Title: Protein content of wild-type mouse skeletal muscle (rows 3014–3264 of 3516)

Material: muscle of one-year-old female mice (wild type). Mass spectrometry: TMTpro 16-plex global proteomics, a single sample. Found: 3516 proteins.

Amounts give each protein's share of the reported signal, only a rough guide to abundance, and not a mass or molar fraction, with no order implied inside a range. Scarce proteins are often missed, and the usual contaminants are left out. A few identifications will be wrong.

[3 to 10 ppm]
symbol,accession,protein name
Abhd5,Q9DBL9,1-acylglycerol-3-phosphate O-acyltransferase ABHD5
Abhd6,Q8R2Y0,Monoacylglycerol lipase ABHD6
Ablim3,Q69ZX8,Actin-binding LIM protein 3
Ago1,Q8CJG1,Protein argonaute-1
Agpat2,Q8K3K7,1-acyl-sn-glycerol-3-phosphate acyltransferase beta
Ajm1,A2AJA9,Apical junction component 1 homolog
Aldh16a1,Q571I9,Aldehyde dehydrogenase family 16 member A1
Amt,Q8CFA2,"Aminomethyltransferase, mitochondrial"
Arhgap23,Q69ZH9,Rho GTPase-activating protein 23
Arhgap25,Q8BYW1,Rho GTPase-activating protein 25
Arhgap5,P97393,Rho GTPase-activating protein 5
Arl15,Q8BGR6,ADP-ribosylation factor-like protein 15
Ascc2,Q91WR3,Activating signal cointegrator 1 complex subunit 2
Ate1,Q9Z2A5,Arginyl-tRNA--protein transferase 1
Atp11a,P98197,Phospholipid-transporting ATPase IH
Atp6ap2,Q9CYN9,Renin receptor
Bcas3,Q8CCN5,BCAS3 microtubule associated cell migration factor
Bloc1s2,Q9CWG9,Biogenesis of lysosome-related organelles complex 1 subunit 2
Brox,Q8K2Q7,BRO1 domain-containing protein BROX
Btbd8,D3YUB6,BTB/POZ domain-containing protein 8
C1qc,Q02105,Complement C1q subcomponent subunit C
Carmil1,Q6EDY6,F-actin-uncapping protein LRRC16A
Ccdc124,Q9D8X2,Coiled-coil domain-containing protein 124
Ccdc91,Q9D8L5,Coiled-coil domain-containing protein 91
Ccdc93,Q7TQK5,Coiled-coil domain-containing protein 93
Cd2bp2,Q9CWK3,CD2 antigen cytoplasmic tail-binding protein 2
Cd68,P31996,Macrosialin
Cdk2,P97377,Cyclin-dependent kinase 2
Cfd,P03953,Complement factor D
Chid1,Q922Q9,Chitinase domain-containing protein 1
Clca3a1,Q9QX15,Calcium-activated chloride channel regulator 3A-1
Clip2,Q9Z0H8,CAP-Gly domain-containing linker protein 2
Clptm1,Q8VBZ3,Putative lipid scramblase CLPTM1
Commd6,Q3V4B5,COMM domain-containing protein 6
Comtd1,Q8BIG7,Catechol O-methyltransferase domain-containing protein 1
Csf1r,P09581,Macrophage colony-stimulating factor 1 receptor
Ctbs,Q8R242,Di-N-acetylchitobiase
Cwf19l1,Q8CI33,CWF19-like protein 1
Daam2,Q80U19,Disheveled-associated activator of morphogenesis 2
Dbr1,Q923B1,Lariat debranching enzyme
Dcaf11,Q91VU6,DDB1- and CUL4-associated factor 11
Dctn4,Q8CBY8,Dynactin subunit 4
Dctn6,Q9WUB4,Dynactin subunit 6
Ddx47,Q9CWX9,Probable ATP-dependent RNA helicase DDX47
Denr,Q9CQJ6,Density-regulated protein
Dhx36,Q8VHK9,ATP-dependent DNA/RNA helicase DHX36
Dock3,Q8CIQ7,Dedicator of cytokinesis protein 3
Dock9,Q8BIK4,Dedicator of cytokinesis protein 9
Dpy30,Q99LT0,Protein dpy-30 homolog
Dsc2,P55292,Desmocollin-2
Dtd2,Q8BHA3,D-aminoacyl-tRNA deacylase 2
Dtymk,P97930,Thymidylate kinase
Ears2,Q9CXJ1,"Nondiscriminating glutamyl-tRNA synthetase EARS2, mitochondrial"
Eef2k,O08796,Eukaryotic elongation factor 2 kinase
Eif2d,Q61211,Eukaryotic translation initiation factor 2D
Entpd2,O55026,Ectonucleoside triphosphate diphosphohydrolase 2
Ephb2,P54763,Ephrin type-B receptor 2
Eps8,Q08509,Epidermal growth factor receptor kinase substrate 8
Exoc1,Q8R3S6,Exocyst complex component 1
Exog,Q8C163,"Nuclease EXOG, mitochondrial"
F10,O88947,Coagulation factor X
F13b,Q07968,Coagulation factor XIII B chain
F5,O88783,Coagulation factor V
Fam120c,Q8C3F2,Constitutive coactivator of PPAR-gamma-like protein 2
Fblim1,Q71FD7,Filamin-binding LIM protein 1
Fcsk,Q7TMC8,L-fucose kinase
Fhip2a,Q8CDM8,FHF complex subunit HOOK interacting protein 2A
Fkbp11,Q9D1M7,Peptidyl-prolyl cis-trans isomerase FKBP11
Fkbp9,Q9Z247,Peptidyl-prolyl cis-trans isomerase FKBP9
Frg1,P97376,Protein FRG1
Galnt2,Q6PB93,Polypeptide N-acetylgalactosaminyltransferase 2
Gba1,P17439,Lysosomal acid glucosylceramidase
Gdpgp1,Q3TLS3,GDP-D-glucose phosphorylase 1
Ggps1,Q9WTN0,Geranylgeranyl pyrophosphate synthase
Git2,Q9JLQ2,ARF GTPase-activating protein GIT2
Gnl1,P36916,Guanine nucleotide-binding protein-like 1
Gnpnat1,Q9JK38,Glucosamine 6-phosphate N-acetyltransferase
Gorasp2,Q99JX3,Golgi reassembly-stacking protein 2
Gpa33,Q9JKA5,Cell surface A33 antigen
Grb7,Q03160,Growth factor receptor-bound protein 7
Gria1,P23818,Glutamate receptor 1
Gria4,Q9Z2W8,Glutamate receptor 4
Gtpbp1,O08582,GTP-binding protein 1
Guf1,Q8C3X4,"Translation factor Guf1, mitochondrial"
H2-Eb1,P18468,"H-2 class II histocompatibility antigen, I-A beta chain"
Hexim1,Q8R409,Protein HEXIM1
Hp1bp3,Q3TEA8,Heterochromatin protein 1-binding protein 3
Hsd17b7,O88736,3-keto-steroid reductase/17-beta-hydroxysteroid dehydrogenase 7
Hspbp1,Q99P31,Hsp70-binding protein 1
Ifih1,Q8R5F7,Interferon-induced helicase C domain-containing protein 1
Ikbkb,O88351,Inhibitor of nuclear factor kappa-B kinase subunit beta
Impa2,Q91UZ5,Inositol monophosphatase 2
Inpp5j,P59644,"Phosphatidylinositol 4,5-bisphosphate 5-phosphatase A"
Ints3,Q7TPD0,Integrator complex subunit 3
Iqsec2,Q5DU25,IQ motif and SEC7 domain-containing protein 2
Isg15,Q64339,Ubiquitin-like protein ISG15
Itgb5,O70309,Integrin beta-5
Itih5,Q8BJD1,Inter-alpha-trypsin inhibitor heavy chain H5
Itsn2,Q9Z0R6,Intersectin-2
Kdm3b,Q6ZPY7,Lysine-specific demethylase 3B
L3hypdh,Q9CXA2,Trans-L-3-hydroxyproline dehydratase
Lamtor5,Q9D1L9,Ragulator complex protein LAMTOR5
Larp4,Q8BWW4,La-related protein 4
Lemd2,Q6DVA0,LEM domain-containing protein 2
Llgl2,Q3TJ91,LLGL scribble cell polarity complex component 2
Lmod2,Q3UHZ5,Leiomodin-2
Lrrc4b,P0C192,Leucine-rich repeat-containing protein 4B
Lrrc8d,Q8BGR2,Volume-regulated anion channel subunit LRRC8D
Lrrk2,Q5S006,Leucine-rich repeat serine/threonine-protein kinase 2
Lztfl1,Q9JHQ5,Leucine zipper transcription factor-like protein 1
Mad1l1,Q9WTX8,Mitotic spindle assembly checkpoint protein MAD1
Maea,Q4VC33,E3 ubiquitin-protein transferase MAEA
Magi1,Q6RHR9,"Membrane-associated guanylate kinase, WW and PDZ domain-containing protein 1"
Mcf2l,Q64096,Guanine nucleotide exchange factor DBS
Met,P16056,Hepatocyte growth factor receptor
Mpv17,P19258,Mitochondrial inner membrane protein Mpv17
Mrpl10,Q3TBW2,Large ribosomal subunit protein uL10m
Mrpl11,Q9CQF0,Large ribosomal subunit protein uL11m
Mrpl15,Q9CPR5,Large ribosomal subunit protein uL15m
Mrpl40,Q9Z2Q5,Large ribosomal subunit protein mL40
Mrpl9,Q99N94,Large ribosomal subunit protein bL9m
Mrps15,Q9DC71,Small ribosomal subunit protein uS15m
Mtm1,Q9Z2C5,Myotubularin
Mtmr3,Q8K296,"Phosphatidylinositol-3,5-bisphosphate 3-phosphatase MTMR3"
Mtss1,Q8R1S4,Protein MTSS 1
Mustn1,Q99JI1,Musculoskeletal embryonic nuclear protein 1
Mvk,Q9R008,Mevalonate kinase
Myo1g,Q5SUA5,Unconventional myosin-Ig
Naa25,Q8BWZ3,"N-alpha-acetyltransferase 25, NatB auxiliary subunit"
Naa35,Q6PHQ8,"N-alpha-acetyltransferase 35, NatC auxiliary subunit"
Nap1l5,Q9JJF0,Nucleosome assembly protein 1-like 5
Ncoa5,Q91W39,Nuclear receptor coactivator 5
Nek7,Q9ES74,Serine/threonine-protein kinase Nek7
Nek9,Q8K1R7,Serine/threonine-protein kinase Nek9
Nipbl,Q6KCD5,Nipped-B-like protein
Ntpcr,Q9CQA9,Cancer-related nucleoside-triphosphatase homolog
Nubp2,Q9R061,Cytosolic Fe-S cluster assembly factor NUBP2
Nudt5,Q9JKX6,ADP-sugar pyrophosphatase
Oard1,Q8R5F3,ADP-ribose glycohydrolase OARD1
Pafah2,Q8VDG7,"Platelet-activating factor acetylhydrolase 2, cytoplasmic"
Pak1ip1,Q9DCE5,p21-activated protein kinase-interacting protein 1
Pank2,Q7M753,"Pantothenate kinase 2, mitochondrial"
Parp4,E9PYK3,Protein mono-ADP-ribosyltransferase PARP4
Pdcl3,Q8BVF2,Phosducin-like protein 3
Pdlim4,P70271,PDZ and LIM domain protein 4
Pdzd8,B9EJ80,PDZ domain-containing protein 8
Phf5a,P83870,PHD finger-like domain-containing protein 5A
Phldb1,Q6PDH0,Pleckstrin homology-like domain family B member 1
Phyhd1,Q9DB26,Phytanoyl-CoA dioxygenase domain-containing protein 1
Phykpl,Q8R1K4,5-phosphohydroxy-L-lysine phospho-lyase
Pik3c3,Q6PF93,Phosphatidylinositol 3-kinase catalytic subunit type 3
Pla2g7,Q60963,Platelet-activating factor acetylhydrolase
Plbd1,Q8VCI0,Phospholipase B-like 1
Plcg2,Q8CIH5,"1-phosphatidylinositol 4,5-bisphosphate phosphodiesterase gamma-2"
Plekhf2,Q91WB4,Pleckstrin homology domain-containing family F member 2
Pon2,Q62086,Serum paraoxonase/arylesterase 2
Ppip5k2,Q6ZQB6,Inositol hexakisphosphate and diphosphoinositol-pentakisphosphate kinase 2
Ppp1r37,Q8BKR5,Protein phosphatase 1 regulatory subunit 37
Ppp2r1b,Q7TNP2,Serine/threonine-protein phosphatase 2A 65 kDa regulatory subunit A beta isoform
Prkar1b,P12849,cAMP-dependent protein kinase type I-beta regulatory subunit
Prkcz,Q02956,Protein kinase C zeta type
Psmd10,Q9Z2X2,26S proteasome non-ATPase regulatory subunit 10
Ptpn12,P35831,Tyrosine-protein phosphatase non-receptor type 12
Ptpre,P49446,Receptor-type tyrosine-protein phosphatase epsilon
Q9D7E4,Q9D7E4,UPF0449 protein C19orf25 homolog
Qrich1,Q3UA37,Transcriptional regulator QRICH1
Rab31,Q921E2,Ras-related protein Rab-31
Rabgap1l,A6H6A9,Rab GTPase-activating protein 1-like
Rabl6,Q5U3K5,Rab-like protein 6
Rae1,Q8C570,mRNA export factor
Ralbp1,Q62172,RalA-binding protein 1
Ranbp6,Q8BIV3,Ran-binding protein 6
Rbbp7,Q60973,Histone-binding protein RBBP7
Rbm5,Q91YE7,RNA-binding protein 5
Rbsn,Q80Y56,Rabenosyn-5
Renbp,P82343,N-acylglucosamine 2-epimerase
Rmc1,Q8VC42,Regulator of MON1-CCZ1 complex
RO60,O08848,RNA-binding protein Ro60
Rps6ka5,Q8C050,Ribosomal protein S6 kinase alpha-5
Samd9l,Q69Z37,Sterile alpha motif domain-containing protein 9-like
Sarm1,Q6PDS3,NAD(+) hydrolase SARM1
Scamp3,O35609,Secretory carrier-associated membrane protein 3
Sdc4,O35988,Syndecan-4
Selenoo,Q9DBC0,"Protein adenylyltransferase SelO, mitochondrial"
Serhl,Q9EPB5,Serine hydrolase-like protein
Serpine2,Q07235,Glia-derived nexin
Slc16a10,Q3U9N9,Monocarboxylate transporter 10
Slc22a13,Q6A4L0,Solute carrier family 22 member 13
Slc23a2,Q9EPR4,Solute carrier family 23 member 2
Slc25a24,Q8BMD8,Mitochondrial adenyl nucleotide antiporter SLC25A24
Slco1a6,Q99J94,Solute carrier organic anion transporter family member 1A6
Slit2,Q9R1B9,Slit homolog 2 protein
Smndc1,Q8BGT7,Survival of motor neuron-related-splicing factor 30
Smyd5,Q3TYX3,Protein-lysine N-trimethyltransferase SMYD5
Snf8,Q9CZ28,Vacuolar-sorting protein SNF8
Snrnp40,Q6PE01,U5 small nuclear ribonucleoprotein 40 kDa protein
Snrpd1,P62315,Small nuclear ribonucleoprotein Sm D1
Spg21,Q9CQC8,Maspardin
Sphk2,Q9JIA7,Sphingosine kinase 2
Spon1,Q8VCC9,Spondin-1
Steap4,Q923B6,Metalloreductase STEAP4
Sting1,Q3TBT3,Stimulator of interferon genes protein
Stk3,Q9JI10,Serine/threonine-protein kinase 3
Strn,O55106,Striatin
Strn3,Q9ERG2,Striatin-3
Stx3,Q64704,Syntaxin-3
Tacc1,Q6Y685,Transforming acidic coiled-coil-containing protein 1
Tbc1d1,Q60949,TBC1 domain family member 1
Tbc1d9b,Q5SVR0,TBC1 domain family member 9B
Tbce,Q8CIV8,Tubulin-specific chaperone E
Tbrg4,Q91YM4,FAST kinase domain-containing protein 4
Tecpr1,Q80VP0,Tectonin beta-propeller repeat-containing protein 1
Thrsp,Q62264,Thyroid hormone-inducible hepatic protein
Thumpd3,P97770,tRNA (guanine(6)-N(2))-methyltransferase THUMP3
Thyn1,Q91YJ3,Thymocyte nuclear protein 1
Timm22,Q9CQ85,Mitochondrial import inner membrane translocase subunit Tim22
Tmem214,Q8BM55,Transmembrane protein 214
Tmem263,Q9DAM7,Transmembrane protein 263
Tmem43,Q9DBS1,Transmembrane protein 43
Tomm34,Q9CYG7,Mitochondrial import receptor subunit TOM34
Tra2a,Q6PFR5,Transformer-2 protein homolog alpha
Triobp,Q99KW3,TRIO and F-actin-binding protein
Trip12,G5E870,E3 ubiquitin-protein ligase TRIP12
Trpv4,Q9EPK8,Transient receptor potential cation channel subfamily V member 4
Tsc2,Q61037,Tuberin
Tsr2,Q8C8T8,Pre-rRNA-processing protein TSR2 homolog
Ttc1,Q91Z38,Tetratricopeptide repeat protein 1
Ttc39b,Q8BYY4,Tetratricopeptide repeat protein 39B
Tubg1,P83887,Tubulin gamma-1 chain
Tut7,Q5BLK4,Terminal uridylyltransferase 7
Txnip,Q8BG60,Thioredoxin-interacting protein
Ube2g1,P62254,Ubiquitin-conjugating enzyme E2 G1
Ubp1,Q811S7,Upstream-binding protein 1
Ubr5,Q80TP3,E3 ubiquitin-protein ligase UBR5
Uck1,P52623,Uridine-cytidine kinase 1
Ulk3,Q3U3Q1,Serine/threonine-protein kinase ULK3
Upb1,Q8VC97,Beta-ureidopropionase
Vipas39,Q8BGQ1,Spermatogenesis-defective protein 39 homolog
Vma22,Q8VE99,Vacuolar ATPase assembly protein VMA22
Vps26c,O35075,Vacuolar protein sorting-associated protein 26C
Vps33b,P59016,Vacuolar protein sorting-associated protein 33B
Vta1,Q9CR26,Vacuolar protein sorting-associated protein VTA1 homolog
Washc5,Q8C2E7,WASH complex subunit 5
Wdr91,Q7TMQ7,WD repeat-containing protein 91
Xirp1,O70373,Xin actin-binding repeat-containing protein 1
Xpo5,Q924C1,Exportin-5
Zdhhc5,Q8VDZ4,Palmitoyltransferase ZDHHC5
Zer1,Q80ZJ6,Protein zer-1 homolog
Zfr,O88532,Zinc finger RNA-binding protein
Zfyve1,Q810J8,Zinc finger FYVE domain-containing protein 1
Znf512,Q69Z99,Zinc finger protein 512